Title: A0A1U9X8E3 (Proteasome subunit beta), Homo sapiens

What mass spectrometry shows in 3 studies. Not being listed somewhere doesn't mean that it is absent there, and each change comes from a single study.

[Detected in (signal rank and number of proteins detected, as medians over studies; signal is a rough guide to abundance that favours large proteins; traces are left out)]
• gingival fibroblasts (Homo sapiens with Human alphaherpesvirus 1) — #1900 of 5200 (1 study)
• craniopharyngioma — #2400 of 5300 (1 study)
• T24 cells — #3500 of 5700 (1 study)

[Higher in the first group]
• HSV-1 infection 72 h vs 0 h, in human gingival fibroblasts cultured in vitro: 1.6-fold (n=3)